eukaryotic translation initiation factor 3 subunit L, putative (PBANKA_0110400), Plasmodium berghei

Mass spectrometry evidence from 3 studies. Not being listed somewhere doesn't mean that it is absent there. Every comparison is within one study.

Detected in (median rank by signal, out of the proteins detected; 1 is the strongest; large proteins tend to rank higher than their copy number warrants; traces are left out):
- zygotes | #380 of 1200 (1 study)
- schizonts | #1100 of 1800 (1 study)

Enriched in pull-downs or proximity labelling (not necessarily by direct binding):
- mCherry-PP1c pull-down vs wild-type control pull-down [anti-RFP pull-downs from Plasmodium berghei ANKA gametocytes]: 2.1x (n=5)